## Mus musculus Vgll4 Transcription cofactor vestigial-like protein 4 [Q80V24]

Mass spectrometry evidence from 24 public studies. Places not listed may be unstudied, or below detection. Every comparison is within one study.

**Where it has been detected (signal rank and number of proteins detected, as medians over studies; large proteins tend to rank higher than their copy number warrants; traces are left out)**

  glomerulus — #3400 of 6300 (1 study)
  intestine — #3900 of 7800 (2 studies, 3300 to 4600)
  muscle stem cells — #4200 of 6900 (1 study)
  B cells — #4600 of 7500 (1 study)
  posterior presomitic mesoderm — #4800 of 7800 (1 study)
  bone marrow inflammatory monocytes — #4500 of 6700 (1 study)
  anterior presomitic mesoderm — #4900 of 7800 (1 study)
  CD8+ T cells — #5000 of 7900 (1 study)
  hepatoma cells — #5300 of 8600 (1 study)
  pancreatic cancer cells — #4900 of 7100 (1 study)
  neuroblastoma tumor — #5300 of 8200 (2 studies, 4000 to 6700)
  glomeruli — #6700 of 9700 (1 study)

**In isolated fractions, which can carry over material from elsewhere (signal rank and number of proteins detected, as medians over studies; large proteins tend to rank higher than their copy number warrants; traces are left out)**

  RAW264.7 cells, phagosomes — #500 of 2800 (1 study)

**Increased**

  activated vs naive — primary B cells from mouse lymph nodes — 1.8x (n=3)
  anti-CD40 + IL-4 (40 h) vs naive — B cells purified from lymph nodes of adult C57BL/6 mice — 7.1x (n=3)
  anti-IgM (40 h) vs naive — B cells purified from lymph nodes of adult C57BL/6 mice — 2.7x (n=3)
  anti-IgM + anti-CD40 (40 h) vs naive — B cells purified from lymph nodes of adult C57BL/6 mice — 2.1x (n=3)
  anti-IgM + anti-CD40 + IL-4 (40 h) vs naive — B cells purified from lymph nodes of adult C57BL/6 mice — 22x (n=3)
  anti-IgM + IL-4 (40 h) vs naive — B cells purified from lymph nodes of adult C57BL/6 mice — 20x (n=3)
  CD3/CD28 stimulation for 48 h vs not stimulated, Foxk1 knockout — CD8+ T cells from wild-type mice — 1.8x (n=4)
  Foxn1 overexpression vs GFP control, both in normoxia — cultured mouse keratinocytes co-cultured with dermal fibroblasts — 1.9x

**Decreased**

  MYCi361 vs untreated, both activated — primary B cells from mouse lymph nodes — 1.8x (n=3)
  4 weeks vs 1 week of age — kidney of C57BL/6J mice — quantified only in 1 week (n=10)
  24 h 2D culture of primary hepatocytes vs whole liver — primary hepatocytes isolated from liver of adult male C57BL/6NTac mice and 2D-cultured vs liver of adult male C57BL/6NTac mice — quantified only in Liver (n=8)
  IFN-γ activation vs resting — phagosomes isolated from RAW264.7 mouse macrophages — 4.4x (n=3)

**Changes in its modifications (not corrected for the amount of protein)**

  S107 and/or S109 phosphorylation (Q80V24): dexamethasone vs untreated, both insulin-stimulated — mouse 3T3-L1 adipocytes differentiated in culture — 2.1x lower (n=4)
  S197 phosphorylation (Q80V24): HBSS starvation (1 h) vs fed DMEM, in ULK1-re-expressing cells — ULK1/ULK2 double knockout mouse embryonic fibroblasts — 1.6x lower (n=5)
  S255 phosphorylation (Q80V24): HBSS starvation (1 h) vs fed DMEM, in ULK1-re-expressing cells — ULK1/ULK2 double knockout mouse embryonic fibroblasts — 5x higher (n=5)
  S259 phosphorylation (Q80V24): EPO vs untreated, wild-type JAK2 — mouse Ba/F3 pro-B cells expressing JAK2 — 4.7x lower (n=4)
  S259 phosphorylation (Q80V24): Ybx1 shRNA knockdown vs non-targeting shRNA — mouse Ba/F3 pro-B cells expressing JAK2 V617F — 1.6x higher (n=4)
  S259 phosphorylation (Q80V24): quizartinib (24 h) vs untreated — mouse Ba/F3 cells expressing FLT3-ITD with the insertion in the juxtamembrane domain — 1.7x higher (n=4)
  S259 phosphorylation (Q80V24): quizartinib (24 h) vs untreated — mouse Ba/F3 cells expressing FLT3-ITD with the insertion in the tyrosine kinase domain — 2.4x higher (n=4)
  S58 phosphorylation (Q80V24): insulin stimulation vs no insulin, both untreated — 3T3-L1 adipocytes differentiated in culture from fibroblasts — 2.7x higher (n=4)
  S58 phosphorylation (Q80V24): insulin (100 nM, 10 min) vs no insulin, in MPQ-treated cells — mouse 3T3-L1 adipocytes differentiated in culture — 4.9x higher (n=4)
  S58 phosphorylation (Q80V24): insulin (100 nM, 10 min) vs no insulin, in antimycin A-treated cells — mouse 3T3-L1 adipocytes differentiated in culture — 2.8x higher (n=4)
  S58 phosphorylation (Q80V24): Ybx1 shRNA knockdown vs non-targeting shRNA — mouse Ba/F3 pro-B cells expressing JAK2 V617F — 1.5x lower (n=4)
  S58 phosphorylation (Q80V24): 450 mOsm/l medium vs 350 mOsm/l control, both at 37 °C — quiescent primary lung fibroblasts from mice, grown to confluence in culture — 1.5x higher (n=2)
  S65 phosphorylation (Q80V24): insulin (100 nM, 10 min) vs no insulin, in control cells — mouse 3T3-L1 adipocytes differentiated in culture — quantified only in control insulin (n=6)
  S65 phosphorylation (Q80V24): insulin (100 nM, 10 min) vs no insulin, in MPQ-treated cells — mouse 3T3-L1 adipocytes differentiated in culture — quantified only in MPQ insulin (n=4)
  S88 phosphorylation (Q80V24): insulin (100 nM, 10 min) vs no insulin, in antimycin A-treated cells — mouse 3T3-L1 adipocytes differentiated in culture — 2.3x higher (n=4)